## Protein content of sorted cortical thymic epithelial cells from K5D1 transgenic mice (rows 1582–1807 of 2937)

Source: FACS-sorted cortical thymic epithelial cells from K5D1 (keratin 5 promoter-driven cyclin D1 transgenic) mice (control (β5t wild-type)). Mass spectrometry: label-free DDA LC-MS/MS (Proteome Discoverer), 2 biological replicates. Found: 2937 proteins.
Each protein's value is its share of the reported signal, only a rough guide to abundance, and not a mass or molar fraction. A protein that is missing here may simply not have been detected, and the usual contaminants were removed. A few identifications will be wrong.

{"Rank": 1582, "Gene name": "Cherp", "Protein": "Calcium homeostasis endoplasmic reticulum protein", "Amount (ppm)": 34}
{"Rank": 1583, "Gene name": "Serpina1b", "Protein": "Alpha-1-antitrypsin 1-2", "Amount (ppm)": 33}
{"Rank": 1584, "Gene name": "Ppme1", "Protein": "Protein phosphatase methylesterase 1", "Amount (ppm)": 33}
{"Rank": 1585, "Gene name": "Glo1", "Protein": "Lactoylglutathione lyase", "Amount (ppm)": 33}
{"Rank": 1586, "Gene name": "Ndufa11", "Protein": "NADH dehydrogenase [ubiquinone] 1 alpha subcomplex subunit 11", "Amount (ppm)": 33}
{"Rank": 1587, "Gene name": "Stk4", "Protein": "Serine/threonine-protein kinase 4", "Amount (ppm)": 33}
{"Rank": 1588, "Gene name": "Cfl2", "Protein": "Cofilin-2", "Amount (ppm)": 33}
{"Rank": 1589, "Gene name": "Sf1", "Protein": "Splicing factor 1", "Amount (ppm)": 33}
{"Rank": 1590, "Gene name": "Prpf40a", "Protein": "Pre-mRNA-processing factor 40 homolog A", "Amount (ppm)": 33}
{"Rank": 1591, "Gene name": "Stx4", "Protein": "Syntaxin-4", "Amount (ppm)": 33}
{"Rank": 1592, "Gene name": "Lamtor3", "Protein": "Ragulator complex protein LAMTOR3", "Amount (ppm)": 33}
{"Rank": 1593, "Gene name": "Mfsd10", "Protein": "Major facilitator superfamily domain-containing protein 10", "Amount (ppm)": 33}
{"Rank": 1594, "Gene name": "Vta1", "Protein": "Vacuolar protein sorting-associated protein VTA1 homolog", "Amount (ppm)": 33}
{"Rank": 1595, "Gene name": "Crk", "Protein": "Adapter molecule crk", "Amount (ppm)": 33}
{"Rank": 1596, "Gene name": "Abhd6", "Protein": "Monoacylglycerol lipase ABHD6", "Amount (ppm)": 33}
{"Rank": 1597, "Gene name": "Hmgn5", "Protein": "High mobility group nucleosome-binding domain-containing protein 5", "Amount (ppm)": 33}
{"Rank": 1598, "Gene name": "Derl1", "Protein": "Derlin-1", "Amount (ppm)": 33}
{"Rank": 1599, "Gene name": "Phf5a", "Protein": "PHD finger-like domain-containing protein 5A", "Amount (ppm)": 32}
{"Rank": 1600, "Gene name": "Nif3l1", "Protein": "NIF3-like protein 1", "Amount (ppm)": 32}
{"Rank": 1601, "Gene name": "Ppp3ca", "Protein": "Protein phosphatase 3 catalytic subunit alpha", "Amount (ppm)": 32}
{"Rank": 1602, "Gene name": "Seh1l", "Protein": "Nucleoporin SEH1", "Amount (ppm)": 32}
{"Rank": 1603, "Gene name": "Dok1", "Protein": "Docking protein 1", "Amount (ppm)": 32}
{"Rank": 1604, "Gene name": "Slk", "Protein": "STE20-like serine/threonine-protein kinase", "Amount (ppm)": 32}
{"Rank": 1605, "Gene name": "Hm13", "Protein": "Signal peptide peptidase", "Amount (ppm)": 32}
{"Rank": 1606, "Gene name": "Aldh16a1", "Protein": "Aldehyde dehydrogenase family 16 member A1", "Amount (ppm)": 32}
{"Rank": 1607, "Gene name": "Pnkp", "Protein": "Bifunctional polynucleotide phosphatase/kinase", "Amount (ppm)": 32}
{"Rank": 1608, "Gene name": "Snrpf", "Protein": "Small nuclear ribonucleoprotein F", "Amount (ppm)": 32}
{"Rank": 1609, "Gene name": "Cisd1", "Protein": "CDGSH iron-sulfur domain-containing protein 1", "Amount (ppm)": 32}
{"Rank": 1610, "Gene name": "Ythdf3", "Protein": "YTH domain-containing family protein 3", "Amount (ppm)": 32}
{"Rank": 1611, "Gene name": "Clec2d", "Protein": "C-type lectin domain family 2 member D", "Amount (ppm)": 32}
{"Rank": 1612, "Gene name": "Cbx3", "Protein": "Chromobox protein homolog 3", "Amount (ppm)": 32}
{"Rank": 1613, "Gene name": "Napg", "Protein": "Gamma-soluble NSF attachment protein", "Amount (ppm)": 32}
{"Rank": 1614, "Gene name": "Nudcd1", "Protein": "NudC domain-containing protein 1", "Amount (ppm)": 32}
{"Rank": 1615, "Gene name": "Dhfr", "Protein": "Dihydrofolate reductase", "Amount (ppm)": 32}
{"Rank": 1616, "Gene name": "Pmpca", "Protein": "Mitochondrial-processing peptidase subunit alpha", "Amount (ppm)": 32}
{"Rank": 1617, "Gene name": "Eif2b2", "Protein": "Translation initiation factor eIF2B subunit beta", "Amount (ppm)": 32}
{"Rank": 1618, "Gene name": "Ilkap", "Protein": "Integrin-linked kinase-associated serine/threonine phosphatase 2C", "Amount (ppm)": 32}
{"Rank": 1619, "Gene name": "Mug1", "Protein": "Murinoglobulin-1", "Amount (ppm)": 32}
{"Rank": 1620, "Gene name": "Nagk", "Protein": "N-acetyl-D-glucosamine kinase", "Amount (ppm)": 32}
{"Rank": 1621, "Gene name": "Cnot1", "Protein": "CCR4-NOT transcription complex subunit 1", "Amount (ppm)": 32}
{"Rank": 1622, "Gene name": "Trim25", "Protein": "E3 ubiquitin/ISG15 ligase TRIM25", "Amount (ppm)": 31}
{"Rank": 1623, "Gene name": "Fam98a", "Protein": "Protein FAM98A", "Amount (ppm)": 31}
{"Rank": 1624, "Gene name": "Tmem11", "Protein": "Transmembrane protein 11, mitochondrial", "Amount (ppm)": 31}
{"Rank": 1625, "Gene name": "Dctn4", "Protein": "Dynactin subunit 4", "Amount (ppm)": 31}
{"Rank": 1626, "Gene name": "Myo5a", "Protein": "Unconventional myosin-Va", "Amount (ppm)": 31}
{"Rank": 1627, "Gene name": "Lamc1", "Protein": "Laminin subunit gamma-1", "Amount (ppm)": 31}
{"Rank": 1628, "Gene name": "Slc39a7", "Protein": "Zinc transporter SLC39A7", "Amount (ppm)": 31}
{"Rank": 1629, "Gene name": "Dock1", "Protein": "Dedicator of cytokinesis protein 1", "Amount (ppm)": 31}
{"Rank": 1630, "Gene name": "Ptrh2", "Protein": "Peptidyl-tRNA hydrolase 2, mitochondrial", "Amount (ppm)": 31}
{"Rank": 1631, "Gene name": "Sin3a", "Protein": "Paired amphipathic helix protein Sin3a", "Amount (ppm)": 31}
{"Rank": 1632, "Gene name": "Umps", "Protein": "Uridine 5'-monophosphate synthase", "Amount (ppm)": 31}
{"Rank": 1633, "Gene name": "Pex14", "Protein": "Peroxisomal membrane protein PEX14", "Amount (ppm)": 31}
{"Rank": 1634, "Gene name": "Tcof1", "Protein": "Treacle protein", "Amount (ppm)": 31}
{"Rank": 1635, "Gene name": "Pcca", "Protein": "Propionyl-CoA carboxylase alpha chain, mitochondrial", "Amount (ppm)": 31}
{"Rank": 1636, "Gene name": "Cops3", "Protein": "COP9 signalosome complex subunit 3", "Amount (ppm)": 31}
{"Rank": 1637, "Gene name": "Stt3b", "Protein": "Dolichyl-diphosphooligosaccharide--protein glycosyltransferase subunit STT3B", "Amount (ppm)": 31}
{"Rank": 1638, "Gene name": "Strn", "Protein": "Striatin", "Amount (ppm)": 31}
{"Rank": 1639, "Gene name": "Eef1b", "Protein": "Elongation factor 1-beta", "Amount (ppm)": 31}
{"Rank": 1640, "Gene name": "Tmed4", "Protein": "Transmembrane emp24 domain-containing protein 4", "Amount (ppm)": 31}
{"Rank": 1641, "Gene name": "Pdk3", "Protein": "[Pyruvate dehydrogenase (acetyl-transferring)] kinase isozyme 3, mitochondrial", "Amount (ppm)": 31}
{"Rank": 1642, "Gene name": "Smad1", "Protein": "Mothers against decapentaplegic homolog 1", "Amount (ppm)": 31}
{"Rank": 1643, "Gene name": "Scamp2", "Protein": "Secretory carrier-associated membrane protein 2", "Amount (ppm)": 31}
{"Rank": 1644, "Gene name": "Ndufc2", "Protein": "NADH dehydrogenase [ubiquinone] 1 subunit C2", "Amount (ppm)": 31}
{"Rank": 1645, "Gene name": "Gcn1", "Protein": "Stalled ribosome sensor GCN1", "Amount (ppm)": 31}
{"Rank": 1646, "Gene name": "Abhd16a", "Protein": "Phosphatidylserine lipase ABHD16A", "Amount (ppm)": 31}
{"Rank": 1647, "Gene name": "Mydgf", "Protein": "Myeloid-derived growth factor", "Amount (ppm)": 31}
{"Rank": 1648, "Gene name": "Psmb6", "Protein": "Proteasome subunit beta type-6", "Amount (ppm)": 30}
{"Rank": 1649, "Gene name": "Fam114a2", "Protein": "Protein FAM114A2", "Amount (ppm)": 30}
{"Rank": 1650, "Gene name": "Eps15l1", "Protein": "Epidermal growth factor receptor substrate 15-like 1", "Amount (ppm)": 30}
{"Rank": 1651, "Gene name": "Usp39", "Protein": "Ubiquitin carboxyl-terminal hydrolase 39", "Amount (ppm)": 30}
{"Rank": 1652, "Gene name": "Fip1l1", "Protein": "Pre-mRNA 3'-end-processing factor FIP1", "Amount (ppm)": 30}
{"Rank": 1653, "Gene name": "Bag5", "Protein": "BAG family molecular chaperone regulator 5", "Amount (ppm)": 30}
{"Rank": 1654, "Gene name": "Rbm12", "Protein": "RNA-binding protein 12", "Amount (ppm)": 30}
{"Rank": 1655, "Gene name": "Eci2", "Protein": "Enoyl-CoA delta isomerase 2", "Amount (ppm)": 30}
{"Rank": 1656, "Gene name": "Larp1", "Protein": "La-related protein 1", "Amount (ppm)": 30}
{"Rank": 1657, "Gene name": "Msra", "Protein": "Mitochondrial peptide methionine sulfoxide reductase", "Amount (ppm)": 30}
{"Rank": 1658, "Gene name": "Pgrmc2", "Protein": "Membrane-associated progesterone receptor component 2", "Amount (ppm)": 30}
{"Rank": 1659, "Gene name": "Nae1", "Protein": "NEDD8-activating enzyme E1 regulatory subunit", "Amount (ppm)": 30}
{"Rank": 1660, "Gene name": "Lzic", "Protein": "Protein LZIC", "Amount (ppm)": 30}
{"Rank": 1661, "Gene name": "Hacd3", "Protein": "Very-long-chain (3R)-3-hydroxyacyl-CoA dehydratase 3", "Amount (ppm)": 29}
{"Rank": 1662, "Gene name": "Map1b", "Protein": "Microtubule-associated protein 1B", "Amount (ppm)": 29}
{"Rank": 1663, "Gene name": "Tagln2", "Protein": "Transgelin-2", "Amount (ppm)": 29}
{"Rank": 1664, "Gene name": "Btf3l4", "Protein": "Transcription factor BTF3 homolog 4", "Amount (ppm)": 29}
{"Rank": 1665, "Gene name": "Creb1", "Protein": "Cyclic AMP-responsive element-binding protein 1", "Amount (ppm)": 29}
{"Rank": 1666, "Gene name": "Txndc17", "Protein": "Thioredoxin domain-containing protein 17", "Amount (ppm)": 29}
{"Rank": 1667, "Gene name": "Yipf5", "Protein": "Protein YIPF5", "Amount (ppm)": 29}
{"Rank": 1668, "Gene name": "Actr1b", "Protein": "Beta-centractin", "Amount (ppm)": 29}
{"Rank": 1669, "Gene name": "Eif3g", "Protein": "Eukaryotic translation initiation factor 3 subunit G", "Amount (ppm)": 29}
{"Rank": 1670, "Gene name": "Twf2", "Protein": "Twinfilin-2", "Amount (ppm)": 29}
{"Rank": 1671, "Gene name": "Nisch", "Protein": "Nischarin", "Amount (ppm)": 29}
{"Rank": 1672, "Gene name": "Srrm1", "Protein": "Serine/arginine repetitive matrix protein 1", "Amount (ppm)": 29}
{"Rank": 1673, "Gene name": "Acsl4", "Protein": "Long-chain-fatty-acid--CoA ligase 4", "Amount (ppm)": 29}
{"Rank": 1674, "Gene name": "Uqcrq", "Protein": "Cytochrome b-c1 complex subunit 8", "Amount (ppm)": 29}
{"Rank": 1675, "Gene name": "Csde1", "Protein": "Cold shock domain-containing protein E1", "Amount (ppm)": 28}
{"Rank": 1676, "Gene name": "Scp2", "Protein": "Sterol carrier protein 2", "Amount (ppm)": 28}
{"Rank": 1677, "Gene name": "Ppp4c", "Protein": "Serine/threonine-protein phosphatase 4 catalytic subunit", "Amount (ppm)": 28}
{"Rank": 1678, "Gene name": "Rbm47", "Protein": "RNA-binding protein 47", "Amount (ppm)": 28}
{"Rank": 1679, "Gene name": "Drg2", "Protein": "Developmentally-regulated GTP-binding protein 2", "Amount (ppm)": 28}
{"Rank": 1680, "Gene name": "Zc3h18", "Protein": "Zinc finger CCCH domain-containing protein 18", "Amount (ppm)": 28}
{"Rank": 1681, "Gene name": "Dock8", "Protein": "Dedicator of cytokinesis protein 8", "Amount (ppm)": 28}
{"Rank": 1682, "Gene name": "Ankrd44", "Protein": "Serine/threonine-protein phosphatase 6 regulatory ankyrin repeat subunit B", "Amount (ppm)": 28}
{"Rank": 1683, "Gene name": "U2surp", "Protein": "U2 snRNP-associated SURP motif-containing protein", "Amount (ppm)": 28}
{"Rank": 1684, "Gene name": "Ppp5c", "Protein": "Serine/threonine-protein phosphatase 5", "Amount (ppm)": 28}
{"Rank": 1685, "Gene name": "Ndufb5", "Protein": "NADH dehydrogenase [ubiquinone] 1 beta subcomplex subunit 5, mitochondrial", "Amount (ppm)": 28}
{"Rank": 1686, "Gene name": "Hpx", "Protein": "Hemopexin", "Amount (ppm)": 28}
{"Rank": 1687, "Gene name": "Stx12", "Protein": "Syntaxin-12", "Amount (ppm)": 28}
{"Rank": 1688, "Gene name": "Pef1", "Protein": "Peflin", "Amount (ppm)": 28}
{"Rank": 1689, "Gene name": "Tsfm", "Protein": "Elongation factor Ts, mitochondrial", "Amount (ppm)": 28}
{"Rank": 1690, "Gene name": "Fdxr", "Protein": "NADPH:adrenodoxin oxidoreductase, mitochondrial", "Amount (ppm)": 28}
{"Rank": 1691, "Gene name": "Pgghg", "Protein": "Protein-glucosylgalactosylhydroxylysine glucosidase", "Amount (ppm)": 28}
{"Rank": 1692, "Gene name": "Rps6ka2", "Protein": "Ribosomal protein S6 kinase alpha-2", "Amount (ppm)": 28}
{"Rank": 1693, "Gene name": "Fam162a", "Protein": "Protein FAM162A", "Amount (ppm)": 28}
{"Rank": 1694, "Gene name": "Gtf2b", "Protein": "Transcription initiation factor IIB", "Amount (ppm)": 28}
{"Rank": 1695, "Gene name": "Cbr4", "Protein": "3-oxoacyl-[acyl-carrier-protein] reductase", "Amount (ppm)": 28}
{"Rank": 1696, "Gene name": "Uba6", "Protein": "Ubiquitin-like modifier-activating enzyme 6", "Amount (ppm)": 28}
{"Rank": 1697, "Gene name": "Blvra", "Protein": "Biliverdin reductase A", "Amount (ppm)": 28}
{"Rank": 1698, "Gene name": "Smc4", "Protein": "Structural maintenance of chromosomes protein 4", "Amount (ppm)": 28}
{"Rank": 1699, "Gene name": "Sgpp1", "Protein": "Sphingosine-1-phosphate phosphatase 1", "Amount (ppm)": 28}
{"Rank": 1700, "Gene name": "Rab35", "Protein": "Ras-related protein Rab-35", "Amount (ppm)": 27}
{"Rank": 1701, "Gene name": "Arfgap2", "Protein": "ADP-ribosylation factor GTPase-activating protein 2", "Amount (ppm)": 27}
{"Rank": 1702, "Gene name": "Golga3", "Protein": "Golgin subfamily A member 3", "Amount (ppm)": 27}
{"Rank": 1703, "Gene name": "Cdcp1", "Protein": "CUB domain-containing protein 1", "Amount (ppm)": 27}
{"Rank": 1704, "Gene name": "Syngr1", "Protein": "Synaptogyrin-1", "Amount (ppm)": 27}
{"Rank": 1705, "Gene name": "Serpina1d", "Protein": "Alpha-1-antitrypsin 1-4", "Amount (ppm)": 27}
{"Rank": 1706, "Gene name": "Tpp2", "Protein": "Tripeptidyl-peptidase 2", "Amount (ppm)": 27}
{"Rank": 1707, "Gene name": "Arl1", "Protein": "ADP-ribosylation factor-like protein 1", "Amount (ppm)": 27}
{"Rank": 1708, "Gene name": "Gps1", "Protein": "COP9 signalosome complex subunit 1", "Amount (ppm)": 27}
{"Rank": 1709, "Gene name": "Smchd1", "Protein": "Structural maintenance of chromosomes flexible hinge domain-containing protein 1", "Amount (ppm)": 27}
{"Rank": 1710, "Gene name": "Grb2", "Protein": "Growth factor receptor-bound protein 2", "Amount (ppm)": 27}
{"Rank": 1711, "Gene name": "Acot8", "Protein": "Acyl-coenzyme A thioesterase 8", "Amount (ppm)": 27}
{"Rank": 1712, "Gene name": "Itm2c", "Protein": "Integral membrane protein 2C", "Amount (ppm)": 27}
{"Rank": 1713, "Gene name": "Acp3", "Protein": "Prostatic acid phosphatase", "Amount (ppm)": 27}
{"Rank": 1714, "Gene name": "Ppm1h", "Protein": "Protein phosphatase 1H", "Amount (ppm)": 27}
{"Rank": 1715, "Gene name": "Kdm1a", "Protein": "Lysine-specific histone demethylase 1A", "Amount (ppm)": 27}
{"Rank": 1716, "Gene name": "Tmtc3", "Protein": "Protein O-mannosyl-transferase TMTC3", "Amount (ppm)": 27}
{"Rank": 1717, "Gene name": "Abcf1", "Protein": "ATP-binding cassette sub-family F member 1", "Amount (ppm)": 27}
{"Rank": 1718, "Gene name": "Chmp1b1", "Protein": "Charged multivesicular body protein 1B1", "Amount (ppm)": 27}
{"Rank": 1719, "Gene name": "Septin6", "Protein": "Septin-6", "Amount (ppm)": 27}
{"Rank": 1720, "Gene name": "Ufc1", "Protein": "Ubiquitin-fold modifier-conjugating enzyme 1", "Amount (ppm)": 27}
{"Rank": 1721, "Gene name": "Naga", "Protein": "Alpha-N-acetylgalactosaminidase", "Amount (ppm)": 27}
{"Rank": 1722, "Gene name": "Satb1", "Protein": "DNA-binding protein SATB1", "Amount (ppm)": 27}
{"Rank": 1723, "Gene name": "Klc4", "Protein": "Kinesin light chain 4", "Amount (ppm)": 27}
{"Rank": 1724, "Gene name": "Smpd2", "Protein": "Sphingomyelin phosphodiesterase 2", "Amount (ppm)": 27}
{"Rank": 1725, "Gene name": "Gstk1", "Protein": "Glutathione S-transferase kappa 1", "Amount (ppm)": 26}
{"Rank": 1726, "Gene name": "Tbc1d15", "Protein": "TBC1 domain family member 15", "Amount (ppm)": 26}
{"Rank": 1727, "Gene name": "Fam20b", "Protein": "Glycosaminoglycan xylosylkinase", "Amount (ppm)": 26}
{"Rank": 1728, "Gene name": "Rab3d", "Protein": "Ras-related protein Rab-3D", "Amount (ppm)": 26}
{"Rank": 1729, "Gene name": "Chp1", "Protein": "Calcineurin B homologous protein 1", "Amount (ppm)": 26}
{"Rank": 1730, "Gene name": "Enoph1", "Protein": "Enolase-phosphatase E1", "Amount (ppm)": 26}
{"Rank": 1731, "Gene name": "Osgep", "Protein": "tRNA N6-adenosine threonylcarbamoyltransferase", "Amount (ppm)": 26}
{"Rank": 1732, "Gene name": "Diras2", "Protein": "GTP-binding protein Di-Ras2", "Amount (ppm)": 26}
{"Rank": 1733, "Gene name": "Wdr82", "Protein": "WD repeat-containing protein 82", "Amount (ppm)": 26}
{"Rank": 1734, "Gene name": "Snx18", "Protein": "Sorting nexin-18", "Amount (ppm)": 26}
{"Rank": 1735, "Gene name": "Xab2", "Protein": "Pre-mRNA-splicing factor SYF1", "Amount (ppm)": 26}
{"Rank": 1736, "Gene name": "Grap2", "Protein": "GRB2-related adaptor protein 2", "Amount (ppm)": 26}
{"Rank": 1737, "Gene name": "Mtx1", "Protein": "Metaxin-1", "Amount (ppm)": 26}
{"Rank": 1738, "Gene name": "Nup50", "Protein": "Nuclear pore complex protein Nup50", "Amount (ppm)": 26}
{"Rank": 1739, "Gene name": "Lnpep", "Protein": "Leucyl-cystinyl aminopeptidase", "Amount (ppm)": 26}
{"Rank": 1740, "Gene name": "Prrc1", "Protein": "Protein PRRC1", "Amount (ppm)": 26}
{"Rank": 1741, "Gene name": "Gabpa", "Protein": "GA-binding protein alpha chain", "Amount (ppm)": 25}
{"Rank": 1742, "Gene name": "Pip4k2c", "Protein": "Phosphatidylinositol 5-phosphate 4-kinase type-2 gamma", "Amount (ppm)": 25}
{"Rank": 1743, "Gene name": "Ergic1", "Protein": "Endoplasmic reticulum-Golgi intermediate compartment protein 1", "Amount (ppm)": 25}
{"Rank": 1744, "Gene name": "Zc3hav1", "Protein": "Zinc finger CCCH-type antiviral protein 1", "Amount (ppm)": 25}
{"Rank": 1745, "Gene name": "Arfip2", "Protein": "Arfaptin-2", "Amount (ppm)": 25}
{"Rank": 1746, "Gene name": "Atp2c1", "Protein": "Calcium-transporting ATPase type 2C member 1", "Amount (ppm)": 25}
{"Rank": 1747, "Gene name": "Pds5a", "Protein": "Sister chromatid cohesion protein PDS5 homolog A", "Amount (ppm)": 25}
{"Rank": 1748, "Gene name": "Sp110", "Protein": "Sp110 nuclear body protein", "Amount (ppm)": 25}
{"Rank": 1749, "Gene name": "Ipo7", "Protein": "Importin-7", "Amount (ppm)": 25}
{"Rank": 1750, "Gene name": "Mark2", "Protein": "Serine/threonine-protein kinase MARK2", "Amount (ppm)": 25}
{"Rank": 1751, "Gene name": "Ralbp1", "Protein": "RalA-binding protein 1", "Amount (ppm)": 25}
{"Rank": 1752, "Gene name": "Chmp2a", "Protein": "Charged multivesicular body protein 2a", "Amount (ppm)": 25}
{"Rank": 1753, "Gene name": "Ddx42", "Protein": "ATP-dependent RNA helicase DDX42", "Amount (ppm)": 25}
{"Rank": 1754, "Gene name": "Psmd9", "Protein": "26S proteasome non-ATPase regulatory subunit 9", "Amount (ppm)": 25}
{"Rank": 1755, "Gene name": "Ap1m2", "Protein": "AP-1 complex subunit mu-2", "Amount (ppm)": 25}
{"Rank": 1756, "Gene name": "Uchl3", "Protein": "Ubiquitin carboxyl-terminal hydrolase isozyme L3", "Amount (ppm)": 25}
{"Rank": 1757, "Gene name": "Gosr2", "Protein": "Golgi SNAP receptor complex member 2", "Amount (ppm)": 25}
{"Rank": 1758, "Gene name": "Prpsap2", "Protein": "Phosphoribosyl pyrophosphate synthase-associated protein 2", "Amount (ppm)": 25}
{"Rank": 1759, "Gene name": "Mthfd1l", "Protein": "Monofunctional C1-tetrahydrofolate synthase, mitochondrial", "Amount (ppm)": 25}
{"Rank": 1760, "Gene name": "Cand2", "Protein": "Cullin-associated NEDD8-dissociated protein 2", "Amount (ppm)": 25}
{"Rank": 1761, "Gene name": "Vasp", "Protein": "Vasodilator-stimulated phosphoprotein", "Amount (ppm)": 25}
{"Rank": 1762, "Gene name": "Slc27a3", "Protein": "Long-chain fatty acid transport protein 3", "Amount (ppm)": 25}
{"Rank": 1763, "Gene name": "Glul", "Protein": "Glutamine synthetase", "Amount (ppm)": 25}
{"Rank": 1764, "Gene name": "Rbms3", "Protein": "RNA-binding motif, single-stranded-interacting protein 3", "Amount (ppm)": 25}
{"Rank": 1765, "Gene name": "Hint3", "Protein": "Adenosine 5'-monophosphoramidase HINT3", "Amount (ppm)": 25}
{"Rank": 1766, "Gene name": "Adrm1", "Protein": "Proteasomal ubiquitin receptor ADRM1", "Amount (ppm)": 25}
{"Rank": 1767, "Gene name": "Alyref", "Protein": "THO complex subunit 4", "Amount (ppm)": 24}
{"Rank": 1768, "Gene name": "Rpl17", "Protein": "Large ribosomal subunit protein uL22", "Amount (ppm)": 24}
{"Rank": 1769, "Gene name": "Elp1", "Protein": "Elongator complex protein 1", "Amount (ppm)": 24}
{"Rank": 1770, "Gene name": "Map2k4", "Protein": "Dual specificity mitogen-activated protein kinase kinase 4", "Amount (ppm)": 24}
{"Rank": 1771, "Gene name": "Ddi2", "Protein": "Protein DDI1 homolog 2", "Amount (ppm)": 24}
{"Rank": 1772, "Gene name": "Stx8", "Protein": "Syntaxin-8", "Amount (ppm)": 24}
{"Rank": 1773, "Gene name": "Ptp4a2", "Protein": "Protein tyrosine phosphatase type IVA 2", "Amount (ppm)": 24}
{"Rank": 1774, "Gene name": "Dctn3", "Protein": "Dynactin subunit 3", "Amount (ppm)": 24}
{"Rank": 1775, "Gene name": "Stk39", "Protein": "STE20/SPS1-related proline-alanine-rich protein kinase", "Amount (ppm)": 24}
{"Rank": 1776, "Gene name": "Cpsf3", "Protein": "Cleavage and polyadenylation specificity factor subunit 3", "Amount (ppm)": 24}
{"Rank": 1777, "Gene name": "Kyat3", "Protein": "Kynurenine--oxoglutarate transaminase 3", "Amount (ppm)": 24}
{"Rank": 1778, "Gene name": "F2", "Protein": "Prothrombin", "Amount (ppm)": 24}
{"Rank": 1779, "Gene name": "Galk1", "Protein": "Galactokinase", "Amount (ppm)": 24}
{"Rank": 1780, "Gene name": "Emc1", "Protein": "ER membrane protein complex subunit 1", "Amount (ppm)": 24}
{"Rank": 1781, "Gene name": "Uba5", "Protein": "Ubiquitin-like modifier-activating enzyme 5", "Amount (ppm)": 24}
{"Rank": 1782, "Gene name": "Mapk9", "Protein": "Mitogen-activated protein kinase 9", "Amount (ppm)": 24}
{"Rank": 1783, "Gene name": "Leo1", "Protein": "RNA polymerase-associated protein LEO1", "Amount (ppm)": 24}
{"Rank": 1784, "Gene name": "Ttll12", "Protein": "Tubulin--tyrosine ligase-like protein 12", "Amount (ppm)": 24}
{"Rank": 1785, "Gene name": "Sap18", "Protein": "Histone deacetylase complex subunit SAP18", "Amount (ppm)": 24}
{"Rank": 1786, "Gene name": "Rps27l", "Protein": "Small ribosomal subunit protein eS27-like", "Amount (ppm)": 24}
{"Rank": 1787, "Gene name": "Cul1", "Protein": "Cullin-1", "Amount (ppm)": 24}
{"Rank": 1788, "Gene name": "Gipc2", "Protein": "PDZ domain-containing protein GIPC2", "Amount (ppm)": 24}
{"Rank": 1789, "Gene name": "Nudt16", "Protein": "U8 snoRNA-decapping enzyme", "Amount (ppm)": 24}
{"Rank": 1790, "Gene name": "Tspan14", "Protein": "Tetraspanin-14", "Amount (ppm)": 23}
{"Rank": 1791, "Gene name": "Sdhd", "Protein": "Succinate dehydrogenase [ubiquinone] cytochrome b small subunit, mitochondrial", "Amount (ppm)": 23}
{"Rank": 1792, "Gene name": "Nudt14", "Protein": "Uridine diphosphate glucose pyrophosphatase NUDT14", "Amount (ppm)": 23}
{"Rank": 1793, "Gene name": "Prmt5", "Protein": "Protein arginine N-methyltransferase 5", "Amount (ppm)": 23}
{"Rank": 1794, "Gene name": "Mogs", "Protein": "Mannosyl-oligosaccharide glucosidase", "Amount (ppm)": 23}
{"Rank": 1795, "Gene name": "Ptprc", "Protein": "Receptor-type tyrosine-protein phosphatase C", "Amount (ppm)": 23}
{"Rank": 1796, "Gene name": "Cc2d1b", "Protein": "Coiled-coil and C2 domain-containing protein 1B", "Amount (ppm)": 23}
{"Rank": 1797, "Gene name": "Bax", "Protein": "Apoptosis regulator BAX", "Amount (ppm)": 23}
{"Rank": 1798, "Gene name": "Snrpc", "Protein": "U1 small nuclear ribonucleoprotein C", "Amount (ppm)": 23}
{"Rank": 1799, "Gene name": "Lpcat2", "Protein": "Lysophosphatidylcholine acyltransferase 2", "Amount (ppm)": 23}
{"Rank": 1800, "Gene name": "Coro1c", "Protein": "Coronin-1C", "Amount (ppm)": 23}
{"Rank": 1801, "Gene name": "Ube2z", "Protein": "Ubiquitin-conjugating enzyme E2 Z", "Amount (ppm)": 23}
{"Rank": 1802, "Gene name": "Nr3c1", "Protein": "Glucocorticoid receptor", "Amount (ppm)": 23}
{"Rank": 1803, "Gene name": "Vps33a", "Protein": "Vacuolar protein sorting-associated protein 33A", "Amount (ppm)": 23}
{"Rank": 1804, "Gene name": "Rida", "Protein": "2-iminobutanoate/2-iminopropanoate deaminase", "Amount (ppm)": 23}
{"Rank": 1805, "Gene name": "Ube3a", "Protein": "Ubiquitin-protein ligase E3A", "Amount (ppm)": 23}
{"Rank": 1806, "Gene name": "Sbds", "Protein": "Ribosome maturation protein SBDS", "Amount (ppm)": 23}
{"Rank": 1807, "Gene name": "Ahcyl2", "Protein": "Putative adenosylhomocysteinase 3", "Amount (ppm)": 23}